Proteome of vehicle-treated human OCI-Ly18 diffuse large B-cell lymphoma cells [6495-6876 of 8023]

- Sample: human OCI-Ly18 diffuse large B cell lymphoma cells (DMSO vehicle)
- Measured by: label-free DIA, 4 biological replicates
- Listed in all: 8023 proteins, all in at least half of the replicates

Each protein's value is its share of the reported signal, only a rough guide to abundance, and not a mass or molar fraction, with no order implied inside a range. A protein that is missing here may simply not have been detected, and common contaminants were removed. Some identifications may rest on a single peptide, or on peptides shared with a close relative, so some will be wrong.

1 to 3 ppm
- ABL2 Tyrosine-protein kinase ABL2 [P42684]
- ACOT4 Peroxisomal succinyl-coenzyme A thioesterase [Q8N9L9]
- ACVR1B Activin receptor type-1B [P36896]
- ADAM15 Disintegrin and metalloproteinase domain-containing protein 15 [Q13444]
- ADARB1 Double-stranded RNA-specific editase 1 [P78563]
- AGAP3 Arf-GAP with GTPase, ANK repeat and PH domain-containing protein 3 [Q96P47]
- AGPAT1 1-acyl-sn-glycerol-3-phosphate acyltransferase alpha [Q99943]
- ALDH1L2 Mitochondrial 10-formyltetrahydrofolate dehydrogenase [Q3SY69]
- ALDH4A1 Delta-1-pyrroline-5-carboxylate dehydrogenase, mitochondrial [P30038]
- ALKBH2 DNA oxidative demethylase ALKBH2 [Q6NS38]
- ALKBH3 Alpha-ketoglutarate-dependent dioxygenase alkB homolog 3 [Q96Q83]
- ALKBH8 tRNA (carboxymethyluridine(34)-5-O)-methyltransferase ALKBH8 [Q96BT7]
- ANTXR1 Anthrax toxin receptor 1 [Q9H6X2]
- AP3M2 AP-3 complex subunit mu-2 [P53677]
- AP5B1 AP-5 complex subunit beta-1 [Q2VPB7]
- AP5M1 AP-5 complex subunit mu-1 [Q9H0R1]
- AP5S1 AP-5 complex subunit sigma-1 [Q9NUS5]
- APBB1 Amyloid beta precursor protein binding family B member 1 [O00213]
- APPBP2 Amyloid protein-binding protein 2 [Q92624]
- APPL2 DCC-interacting protein 13-beta [Q8NEU8]
- ARHGAP26 Rho GTPase-activating protein 26 [Q9UNA1]
- ARL15 ADP-ribosylation factor-like protein 15 [Q9NXU5]
- ARSA Arylsulfatase A [P15289]
- ATF6 Cyclic AMP-dependent transcription factor ATF-6 alpha [P18850]
- ATRIP ATR-interacting protein [Q8WXE1]
- ATXN1L Ataxin-1-like [P0C7T5]
- ATXN7L3B Ataxin-7-like protein 3B [Q96GX2]
- B3GALT6 Beta-1,3-galactosyltransferase 6 [Q96L58]
- BBS2 BBSome complex member BBS2 [Q9BXC9]
- BCL9L B-cell CLL/lymphoma 9-like protein [Q86UU0]
- BLOC1S1 Biogenesis of lysosome-related organelles complex 1 subunit 1 [P78537]
- BLTP3B Bridge-like lipid transfer protein family member 3B [A0JNW5]
- BMI1 Polycomb complex protein BMI-1 [P35226]
- BMPR1A Bone morphogenetic protein receptor type-1A [P36894]
- BNIP2 BCL2/adenovirus E1B 19 kDa protein-interacting protein 2 [Q12982]
- C15orf40 UPF0235 protein C15orf40 [Q8WUR7]
- C19orf25 UPF0449 protein C19orf25 [Q9UFG5]
- C2orf68 UPF0561 protein C2orf68 [Q2NKX9]
- C2orf76 UPF0538 protein C2orf76 [Q3KRA6]
- C5orf22 UPF0489 protein C5orf22 [Q49AR2]
- C7orf25 UPF0415 protein C7orf25 [Q9BPX7]
- CADM1 Cell adhesion molecule 1 [Q9BY67]
- CAMKK2 Calcium/calmodulin-dependent protein kinase kinase 2 [Q96RR4]
- CAMKV CaM kinase-like vesicle-associated protein [Q8NCB2]
- CC2D1B Coiled-coil and C2 domain-containing protein 1B [Q5T0F9]
- CCDC28B Coiled-coil domain-containing protein 28B [Q9BUN5]
- CCDC32 Coiled-coil domain-containing protein 32 [Q9BV29]
- CCDC77 Coiled-coil domain-containing protein 77 [Q9BR77]
- CCDC97 Coiled-coil domain-containing protein 97 [Q96F63]
- CCNL2 Cyclin-L2 [Q96S94]
- CD44 CD44 antigen [P16070]
- CD55 Complement decay-accelerating factor [P08174]
- CD99L2 CD99 antigen-like protein 2 [Q8TCZ2]
- CDC25C M-phase inducer phosphatase 3 [P30307]
- CDK16 Cyclin-dependent kinase 16 [Q00536]
- CDK19 Cyclin-dependent kinase 19 [Q9BWU1]
- CDKN1B Cyclin-dependent kinase inhibitor 1B [P46527]
- CDYL2 Chromodomain Y-like protein 2 [Q8N8U2]
- CEBPZOS Protein CEBPZOS [A8MTT3]
- CEMIP2 Cell surface hyaluronidase CEMIP2 [Q9UHN6]
- CENPO Centromere protein O [Q9BU64]
- CENPT Centromere protein T [Q96BT3]
- CENPW Centromere protein W [Q5EE01]
- CEP120 Centrosomal protein of 120 kDa [Q8N960]
- CEP57 Centrosomal protein of 57 kDa [Q86XR8]
- CEP83 Centrosomal protein of 83 kDa [Q9Y592]
- CERK Ceramide kinase [Q8TCT0]
- CFAP36 Cilia- and flagella-associated protein 36 [Q96G28]
- CHCHD4 Mitochondrial intermembrane space import and assembly protein 40 [Q8N4Q1]
- CHD6 Chromodomain-helicase-DNA-binding protein 6 [Q8TD26]
- CHDH Choline dehydrogenase, mitochondrial [Q8NE62]
- CHFR E3 ubiquitin-protein ligase CHFR [Q96EP1]
- CHKA Choline kinase alpha [P35790]
- CHST15 Carbohydrate sulfotransferase 15 [Q7LFX5]
- CIB1 Calcium and integrin-binding protein 1 [Q99828]
- CLCN4 H(+)/Cl(-) exchange transporter 4 [P51793]
- CLK4 Dual specificity protein kinase CLK4 [Q9HAZ1]
- CLN5 Bis(monoacylglycero)phosphate synthase CLN5 [O75503]
- CMPK2 UMP-CMP kinase 2, mitochondrial [Q5EBM0]
- CMTM6 CKLF-like MARVEL transmembrane domain-containing protein 6 [Q9NX76]
- CNNM4 Metal transporter CNNM4 [Q6P4Q7]
- CNTLN Centlein [Q9NXG0]
- COMMD10 COMM domain-containing protein 10 [Q9Y6G5]
- COMP Cartilage oligomeric matrix protein [P49747]
- COPRS Coordinator of PRMT5 and differentiation stimulator [Q9NQ92]
- COX17 Cytochrome c oxidase copper chaperone [Q14061]
- COX19 Cytochrome c oxidase assembly protein COX19 [Q49B96]
- CPAP Centrosomal P4.1-associated protein [Q9HC77]
- CPM Carboxypeptidase M [P14384]
- CREB5 Cyclic AMP-responsive element-binding protein 5 [Q02930]
- CRYL1 Lambda-crystallin homolog [Q9Y2S2]
- CSNK1G3 Casein kinase I isoform gamma-3 [Q9Y6M4]
- CSPP1 Centrosome and spindle pole-associated protein 1 [Q1MSJ5]
- CYTIP Cytohesin-interacting protein [O60759]
- DCAF5 DDB1- and CUL4-associated factor 5 [Q96JK2]
- DDX11L8 Putative ATP-dependent DNA helicase DDX11-like protein 8 [A8MPP1]
- DDX59 Probable ATP-dependent RNA helicase DDX59 [Q5T1V6]
- DENND3 DENN domain-containing protein 3 [A2RUS2]
- DHX32 Putative pre-mRNA-splicing factor ATP-dependent RNA helicase DHX32 [Q7L7V1]
- DHX34 Probable ATP-dependent RNA helicase DHX34 [Q14147]
- DNAJB14 DnaJ homolog subfamily B member 14 [Q8TBM8]
- DNMT3A DNA (cytosine-5)-methyltransferase 3A [Q9Y6K1]
- DOT1L Histone-lysine N-methyltransferase, H3 lysine-79 specific [Q8TEK3]
- DPCD Protein DPCD [Q9BVM2]
- DPH6 Diphthine--ammonia ligase [Q7L8W6]
- DPH7 Diphthine methyltransferase [Q9BTV6]
- DTD2 D-aminoacyl-tRNA deacylase 2 [Q96FN9]
- DTX2 Probable E3 ubiquitin-protein ligase DTX2 [Q86UW9]
- DYNLT3 Dynein light chain Tctex-type 3 [P51808]
- EFCAB14 EF-hand calcium-binding domain-containing protein 14 [O75071]
- ERF ETS domain-containing transcription factor ERF [P50548]
- FAM169A Soluble lamin-associated protein of 75 kDa [Q9Y6X4]
- FAM177A1 Protein FAM177A1 [Q8N128]
- FAM234A Protein FAM234A [Q9H0X4]
- FAM98C Protein FAM98C [Q17RN3]
- FANCB Fanconi anemia group B protein [Q8NB91]
- FASTKD3 FAST kinase domain-containing protein 3, mitochondrial [Q14CZ7]
- FBH1 F-box DNA helicase 1 [Q8NFZ0]
- FBRS Probable fibrosin-1 [Q9HAH7]
- FBXL6 F-box/LRR-repeat protein 6 [Q8N531]
- FHIT Bis(5'-adenosyl)-triphosphatase [P49789]
- FIZ1 Flt3-interacting zinc finger protein 1 [Q96SL8]
- FLYWCH1 FLYWCH-type zinc finger-containing protein 1 [Q4VC44]
- FOXN4 Forkhead box protein N4 [Q96NZ1]
- FOXO1 Forkhead box protein O1 [Q12778]
- FOXRED2 FAD-dependent oxidoreductase domain-containing protein 2 [Q8IWF2]
- GAB3 GRB2-associated-binding protein 3 [Q8WWW8]
- GALNT10 Polypeptide N-acetylgalactosaminyltransferase 10 [Q86SR1]
- GBA2 Non-lysosomal glucosylceramidase [Q9HCG7]
- GCH1 GTP cyclohydrolase 1 [P30793]
- GDAP2 Ganglioside-induced differentiation-associated protein 2 [Q9NXN4]
- GFOD1 Glucose-fructose oxidoreductase domain-containing protein 1 [Q9NXC2]
- GID4 Glucose-induced degradation protein 4 homolog [Q8IVV7]
- GNA12 Guanine nucleotide-binding protein subunit alpha-12 [Q03113]
- GOLM2 Protein GOLM2 [Q6P4E1]
- GPAM Glycerol-3-phosphate acyltransferase 1, mitochondrial [Q9HCL2]
- GPATCH2 G patch domain-containing protein 2 [Q9NW75]
- GPR155 Lysosomal cholesterol signaling protein [Q7Z3F1]
- H2BC18/H2BC9 Histone H2B type 2-F [Q5QNW6]
- HERPUD2 Homocysteine-responsive endoplasmic reticulum-resident ubiquitin-like domain member 2 protein [Q9BSE4]
- HLA-F HLA class I histocompatibility antigen, alpha chain F [P30511]
- HMGXB4 HMG domain-containing protein 4 [Q9UGU5]
- ICA1L Islet cell autoantigen 1-like protein [Q8NDH6]
- IFT46 Intraflagellar transport protein 46 homolog [Q9NQC8]
- IFT88 Intraflagellar transport protein 88 homolog [Q13099]
- ILRUN Protein ILRUN [Q9H6K1]
- IP6K1 Inositol hexakisphosphate kinase 1 [Q92551]
- IRF2BPL Probable E3 ubiquitin-protein ligase IRF2BPL [Q9H1B7]
- ISYNA1 Inositol-3-phosphate synthase 1 [Q9NPH2]
- ITM2A Integral membrane protein 2A [O43736]
- ITSN1 Intersectin-1 [Q15811]
- IVNS1ABP Influenza virus NS1A-binding protein [Q9Y6Y0]
- JADE1 Protein Jade-1 [Q6IE81]
- JTB Protein JTB [O76095]
- KBTBD7 Kelch repeat and BTB domain-containing protein 7 [Q8WVZ9]
- KCNA3 Potassium voltage-gated channel subfamily A member 3 [P22001]
- KCTD18 BTB/POZ domain-containing protein KCTD18 [Q6PI47]
- KIAA1217 Sickle tail protein homolog [Q5T5P2]
- KIF16B Kinesin-like protein KIF16B [Q96L93]
- KIF18A Kinesin-like protein KIF18A [Q8NI77]
- KIF21B Kinesin-like protein KIF21B [O75037]
- KLF13 Krueppel-like factor 13 [Q9Y2Y9]
- KLHL22 Kelch-like protein 22 [Q53GT1]
- KLHL36 Kelch-like protein 36 [Q8N4N3]
- KXD1 KxDL motif-containing protein 1 [Q9BQD3]
- LENG9 Leukocyte receptor cluster member 9 [Q96B70]
- LGALSL Galectin-related protein [Q3ZCW2]
- LHPP Phospholysine phosphohistidine inorganic pyrophosphate phosphatase [Q9H008]
- LIN37 Protein lin-37 homolog [Q96GY3]
- LIX1L LIX1-like protein [Q8IVB5]
- LMBR1 Limb region 1 protein homolog [Q8WVP7]
- LPGAT1 Acyl-CoA:lysophosphatidylglycerol acyltransferase 1 [Q92604]
- LRIG1 Leucine-rich repeats and immunoglobulin-like domains protein 1 [Q96JA1]
- LRR1 Leucine-rich repeat protein 1 [Q96L50]
- LRRC1 Leucine-rich repeat-containing protein 1 [Q9BTT6]
- LRRC45 Leucine-rich repeat-containing protein 45 [Q96CN5]
- LZTR1 Leucine-zipper-like transcriptional regulator 1 [Q8N653]
- MACROH2A2 Core histone macro-H2A.2 [Q9P0M6]
- MAGEH1 Melanoma-associated antigen H1 [Q9H213]
- MAN2B2 Epididymis-specific alpha-mannosidase [Q9Y2E5]
- MANEA Glycoprotein endo-alpha-1,2-mannosidase [Q5SRI9]
- MANEAL Glycoprotein endo-alpha-1,2-mannosidase-like protein [Q5VSG8]
- MAPK9 Mitogen-activated protein kinase 9 [P45984]
- MAPKAPK5 MAP kinase-activated protein kinase 5 [Q8IW41]
- MARK1 Serine/threonine-protein kinase MARK1 [Q9P0L2]
- MCAM Cell surface glycoprotein MUC18 [P43121]
- MCC Colorectal mutant cancer protein [P23508]
- MCEE Methylmalonyl-CoA epimerase, mitochondrial [Q96PE7]
- MCL1 Induced myeloid leukemia cell differentiation protein Mcl-1 [Q07820]
- ME3 NADP-dependent malic enzyme, mitochondrial [Q16798]
- MELTF Melanotransferrin [P08582]
- METTL18 Histidine protein methyltransferase 1 homolog [O95568]
- METTL21A Protein N-lysine methyltransferase METTL21A [Q8WXB1]
- METTL2A tRNA N(3)-cytidine methyltransferase METTL2A [Q96IZ6]
- METTL9 Protein-L-histidine N-pros-methyltransferase [Q9H1A3]
- MFSD14B Hippocampus abundant transcript-like protein 1 [Q5SR56]
- MGRN1 E3 ubiquitin-protein ligase MGRN1 [O60291]
- MICU2 Calcium uptake protein 2, mitochondrial [Q8IYU8]
- MKNK1 MAP kinase-interacting serine/threonine-protein kinase 1 [Q9BUB5]
- MLXIP MLX-interacting protein [Q9HAP2]
- MOCS2 Molybdopterin synthase catalytic subunit [O96007]
- MON1A Vacuolar fusion protein MON1 homolog A [Q86VX9]
- MPV17 Mitochondrial inner membrane protein Mpv17 [P39210]
- MRPS18C Small ribosomal subunit protein bS18m [Q9Y3D5]
- MTMR3 Phosphatidylinositol-3,5-bisphosphate 3-phosphatase MTMR3 [Q13615]
- MTRF1 Peptide chain release factor 1, mitochondrial [O75570]
- MUTYH Adenine DNA glycosylase [Q9UIF7]
- MX1 Interferon-induced GTP-binding protein Mx1 [P20591]
- MYO9A Unconventional myosin-IXa [B2RTY4]
- MYSM1 Deubiquitinase MYSM1 [Q5VVJ2]
- N4BP2 NEDD4-binding protein 2 [Q86UW6]
- NAGLU Alpha-N-acetylglucosaminidase [P54802]
- NBEA Neurobeachin [Q8NFP9]
- NCKAP5L Nck-associated protein 5-like [Q9HCH0]
- NCOA2 Nuclear receptor coactivator 2 [Q15596]
- NDUFB1 NADH dehydrogenase [ubiquinone] 1 beta subcomplex subunit 1 [O75438]
- NECAP1 Adaptin ear-binding coat-associated protein 1 [Q8NC96]
- NEU1 Sialidase-1 [Q99519]
- NFAT5 Nuclear factor of activated T-cells 5 [O94916]
- NFATC3 Nuclear factor of activated T-cells, cytoplasmic 3 [Q12968]
- NUDT10 Diphosphoinositol polyphosphate phosphohydrolase 3-alpha [Q8NFP7]
- NUDT6 Nucleoside diphosphate-linked moiety X motif 6 [P53370]
- NUFIP1 FMR1-interacting protein NUFIP1 [Q9UHK0]
- OGDHL 2-oxoglutarate dehydrogenase-like, mitochondrial [Q9ULD0]
- OSBPL6 Oxysterol-binding protein-related protein 6 [Q9BZF3]
- OTULINL Inactive ubiquitin thioesterase OTULINL [Q9NUU6]
- PABIR1 PPP2R1A-PPP2R2A-interacting phosphatase regulator 1 [Q96E09]
- PAG1 Phosphoprotein associated with glycosphingolipid-enriched microdomains 1 [Q9NWQ8]
- PANK1 Pantothenate kinase 1 [Q8TE04]
- PAPSS2 Bifunctional 3'-phosphoadenosine 5'-phosphosulfate synthase 2 [O95340]
- PARS2 Probable proline--tRNA ligase, mitochondrial [Q7L3T8]
- PBLD Phenazine biosynthesis-like domain-containing protein [P30039]
- PBX2 Pre-B-cell leukemia transcription factor 2 [P40425]
- PCGF1 Polycomb group RING finger protein 1 [Q9BSM1]
- PCMTD1 Protein-L-isoaspartate O-methyltransferase domain-containing protein 1 [Q96MG8]
- PCMTD2 Protein-L-isoaspartate O-methyltransferase domain-containing protein 2 [Q9NV79]
- PDCD7 Programmed cell death protein 7 [Q8N8D1]
- PDSS1 All trans-polyprenyl-diphosphate synthase PDSS1 [Q5T2R2]
- PDZD8 PDZ domain-containing protein 8 [Q8NEN9]
- PEA15 Astrocytic phosphoprotein PEA-15 [Q15121]
- PER1 Period circadian protein homolog 1 [O15534]
- PEX2 Peroxisome biogenesis factor 2 [P28328]
- PFDN1 Prefoldin subunit 1 [O60925]
- PGM2L1 Glucose 1,6-bisphosphate synthase [Q6PCE3]
- PHF20 PHD finger protein 20 [Q9BVI0]
- PHLDB2 Pleckstrin homology-like domain family B member 2 [Q86SQ0]
- PIGO GPI ethanolamine phosphate transferase 3, catalytic subunit [Q8TEQ8]
- PIP4P2 Type 2 phosphatidylinositol 4,5-bisphosphate 4-phosphatase [Q8N4L2]
- PITPNC1 Cytoplasmic phosphatidylinositol transfer protein 1 [Q9UKF7]
- PLA2G6 85/88 kDa calcium-independent phospholipase A2 [O60733]
- PLEK Pleckstrin [P08567]
- PLEKHM2 Pleckstrin homology domain-containing family M member 2 [Q8IWE5]
- PLXNA2 Plexin-A2 [O75051]
- POC1A POC1 centriolar protein homolog A [Q8NBT0]
- POC1B POC1 centriolar protein homolog B [Q8TC44]
- POMP Proteasome maturation protein [Q9Y244]
- POP5 Ribonuclease P/MRP protein subunit POP5 [Q969H6]
- POU2AF1 POU domain class 2-associating factor 1 [Q16633]
- PPCDC Phosphopantothenoylcysteine decarboxylase [Q96CD2]
- PPP2R3B Serine/threonine-protein phosphatase 2A regulatory subunit B'' subunit beta [Q9Y5P8]
- PPT2 Lysosomal thioesterase PPT2 [Q9UMR5]
- PRR11 Proline-rich protein 11 [Q96HE9]
- PSMG4 Proteasome assembly chaperone 4 [Q5JS54]
- PTGR2 Prostaglandin reductase 2 [Q8N8N7]
- PTPRJ Receptor-type tyrosine-protein phosphatase eta [Q12913]
- PTTG1 Securin [O95997]
- RAD51B DNA repair protein RAD51 homolog 2 [O15315]
- RAD51C DNA repair protein RAD51 homolog 3 [O43502]
- RAD54B DNA repair and recombination protein RAD54B [Q9Y620]
- RAI1 Retinoic acid-induced protein 1 [Q7Z5J4]
- RANBP10 Ran-binding protein 10 [Q6VN20]
- RANBP6 Ran-binding protein 6 [O60518]
- RASAL2 Ras GTPase-activating protein nGAP [Q9UJF2]
- RBFA Putative ribosome-binding factor A, mitochondrial [Q8N0V3]
- RBM18 Probable RNA-binding protein 18 [Q96H35]
- RBSN Rabenosyn-5 [Q9H1K0]
- RECK Reversion-inducing cysteine-rich protein with Kazal motifs [O95980]
- RELT Tumor necrosis factor receptor superfamily member 19L [Q969Z4]
- RFXANK DNA-binding protein RFXANK [O14593]
- RHBDD2 Rhomboid domain-containing protein 2 [Q6NTF9]
- RILPL2 RILP-like protein 2 [Q969X0]
- RNF170 E3 ubiquitin-protein ligase RNF170 [Q96K19]
- RNF187 E3 ubiquitin-protein ligase RNF187 [Q5TA31]
- RPUSD1 RNA pseudouridylate synthase domain-containing protein 1 [Q9UJJ7]
- RUBCNL Protein associated with UVRAG as autophagy enhancer [Q9H714]
- RUNDC1 RUN domain-containing protein 1 [Q96C34]
- RWDD3 RWD domain-containing protein 3 [Q9Y3V2]
- SATB1 DNA-binding protein SATB1 [Q01826]
- SC5D Lathosterol oxidase [O75845]
- SCAI Protein SCAI [Q8N9R8]
- SDHAF2 Succinate dehydrogenase assembly factor 2, mitochondrial [Q9NX18]
- SELENOI Ethanolaminephosphotransferase 1 [Q9C0D9]
- SENP5 Sentrin-specific protease 5 [Q96HI0]
- SESN2 Sestrin-2 [P58004]
- SETD1B Histone-lysine N-methyltransferase SETD1B [Q9UPS6]
- SIAE Sialate O-acetylesterase [Q9HAT2]
- SIK2 Serine/threonine-protein kinase SIK2 [Q9H0K1]
- SIL1 Nucleotide exchange factor SIL1 [Q9H173]
- SLC11A2 Natural resistance-associated macrophage protein 2 [P49281]
- SLC16A3 Monocarboxylate transporter 4 [O15427]
- SLC25A23 Mitochondrial adenyl nucleotide antiporter SLC25A23 [Q9BV35]
- SLC25A33 Solute carrier family 25 member 33 [Q9BSK2]
- SLC25A51 Mitochondrial nicotinamide adenine dinucleotide transporter SLC25A51 [Q9H1U9]
- SLC2A6 Solute carrier family 2, facilitated glucose transporter member 6 [Q9UGQ3]
- SLC30A9 Proton-coupled zinc antiporter SLC30A9, mitochondrial [Q6PML9]
- SLC8A1 Sodium/calcium exchanger 1 [P32418]
- SMTN Smoothelin [P53814]
- SMUG1 Single-strand selective monofunctional uracil DNA glycosylase [Q53HV7]
- SMURF1 E3 ubiquitin-protein ligase SMURF1 [Q9HCE7]
- SNAPC4 snRNA-activating protein complex subunit 4 [Q5SXM2]
- SP1 Transcription factor Sp1 [P08047]
- SPATA20 Spermatogenesis-associated protein 20 [Q8TB22]
- SPHK2 Sphingosine kinase 2 [Q9NRA0]
- SPRYD3 SPRY domain-containing protein 3 [Q8NCJ5]
- SRXN1 Sulfiredoxin-1 [Q9BYN0]
- SSNA1 Microtubule nucleation factor SSNA1 [O43805]
- ST7 Suppressor of tumorigenicity 7 protein [Q9NRC1]
- STAP1 Signal-transducing adaptor protein 1 [Q9ULZ2]
- STAT5A Signal transducer and activator of transcription 5A [P42229]
- STK17A Serine/threonine-protein kinase 17A [Q9UEE5]
- SUPT20H Transcription factor SPT20 homolog [Q8NEM7]
- SUPT7L STAGA complex 65 subunit gamma [O94864]
- SVIP Small VCP/p97-interacting protein [Q8NHG7]
- SYNJ1 Synaptojanin-1 [O43426]
- TAF1C TATA box-binding protein-associated factor RNA polymerase I subunit C [Q15572]
- TAF3 Transcription initiation factor TFIID subunit 3 [Q5VWG9]
- TARS3 Threonine--tRNA ligase 2, cytoplasmic [A2RTX5]
- TAX1BP3 Tax1-binding protein 3 [O14907]
- TBC1D20 TBC1 domain family member 20 [Q96BZ9]
- TBCK TBC domain-containing protein kinase-like protein [Q8TEA7]
- TCHP Trichoplein keratin filament-binding protein [Q9BT92]
- TECPR1 Tectonin beta-propeller repeat-containing protein 1 [Q7Z6L1]
- TESPA1 Protein TESPA1 [A2RU30]
- TEX2 Testis-expressed protein 2 [Q8IWB9]
- TGIF2 Homeobox protein TGIF2 [Q9GZN2]
- TIMM9 Mitochondrial import inner membrane translocase subunit Tim9 [Q9Y5J7]
- TMEM179B Transmembrane protein 179B [Q7Z7N9]
- TMEM186 Transmembrane protein 186 [Q96B77]
- TMEM223 Transmembrane protein 223 [A0PJW6]
- TMEM231 Transmembrane protein 231 [Q9H6L2]
- TMEM263 Transmembrane protein 263 [Q8WUH6]
- TMEM63A Mechanosensitive cation channel TMEM63A [O94886]
- TMEM87B Transmembrane protein 87B [Q96K49]
- TNFRSF21 Tumor necrosis factor receptor superfamily member 21 [O75509]
- TNKS Poly [ADP-ribose] polymerase tankyrase-1 [O95271]
- TOR2A Torsin-2A [Q5JU69]
- TRAF5 TNF receptor-associated factor 5 [O00463]
- TRAPPC14 Trafficking protein particle complex subunit 14 [Q8WVR3]
- TRAPPC2/TRAPPC2B Trafficking protein particle complex subunit 2 [P0DI81]
- TRIM14 Tripartite motif-containing protein 14 [Q14142]
- TRIQK Triple QxxK/R motif-containing protein [Q629K1]
- TRO Trophinin [Q12816]
- TROAP Tastin [Q12815]
- TRPC4AP Short transient receptor potential channel 4-associated protein [Q8TEL6]
- TTC13 Tetratricopeptide repeat protein 13 [Q8NBP0]
- TTC21B Tetratricopeptide repeat protein 21B [Q7Z4L5]
- TTL Tubulin--tyrosine ligase [Q8NG68]
- TWSG1 Twisted gastrulation protein homolog 1 [Q9GZX9]
- TXN2 Thioredoxin, mitochondrial [Q99757]
- TXNDC11 Thioredoxin domain-containing protein 11 [Q6PKC3]
- UBE2Q2 Ubiquitin-conjugating enzyme E2 Q2 [Q8WVN8]
- UBE3D E3 ubiquitin-protein ligase E3D [Q7Z6J8]
- UBL3 Ubiquitin-like protein 3 [O95164]
- UBN2 Ubinuclein-2 [Q6ZU65]
- USP12/USP46 Ubiquitin carboxyl-terminal hydrolase 12 [O75317]
- VEZF1 Vascular endothelial zinc finger 1 [Q14119]
- VGLL4 Transcription cofactor vestigial-like protein 4 [Q14135]
- VPS13B Intermembrane lipid transfer protein VPS13B [Q7Z7G8]
- WASHC2C WASH complex subunit 2C [Q9Y4E1]
- XYLT2 Xylosyltransferase 2 [Q9H1B5]
- YJU2B Probable splicing factor YJU2B [P13994]
- YY2 Transcription factor YY2 [O15391]
- ZBTB24 Zinc finger and BTB domain-containing protein 24 [O43167]
- ZBTB48 Zinc finger and BTB domain-containing protein 48 [P10074]
- ZC3H10 Zinc finger CCCH domain-containing protein 10 [Q96K80]
- ZC4H2 Zinc finger C4H2 domain-containing protein [Q9NQZ6]
- ZDHHC3 Palmitoyltransferase ZDHHC3 [Q9NYG2]
- ZFYVE1 Zinc finger FYVE domain-containing protein 1 [Q9HBF4]
- ZNF564 Zinc finger protein 564 [Q8TBZ8]
- ZNF614 Zinc finger protein 614 [Q8N883]
- ZNF724 Zinc finger protein 724 [A8MTY0]
- ZNRD2 Protein ZNRD2 [O60232]